# Ribosomal protein L9 (RPL9), Canis lupus [E2R149]

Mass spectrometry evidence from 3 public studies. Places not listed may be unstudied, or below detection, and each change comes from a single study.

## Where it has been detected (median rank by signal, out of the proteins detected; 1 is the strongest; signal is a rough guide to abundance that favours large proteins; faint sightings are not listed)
endothelial colony-forming cells | no. 200 of 7200 (1 study)

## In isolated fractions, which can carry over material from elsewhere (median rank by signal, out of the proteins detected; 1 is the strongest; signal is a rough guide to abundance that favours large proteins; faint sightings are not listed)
ileum, mucus | no. 270 of 3100 (1 study)
jejunum, mucus | no. 300 of 3500 (1 study)
duodenum, mucus | no. 310 of 3300 (1 study)
cecum, mucus | no. 300 of 2700 (1 study)
distal colon, mucus | no. 400 of 3600 (1 study)
proximal colon, mucus | no. 480 of 3200 (1 study)
dog uterine stromal cells, extracellular vesicles | no. 450 of 2200 (1 study)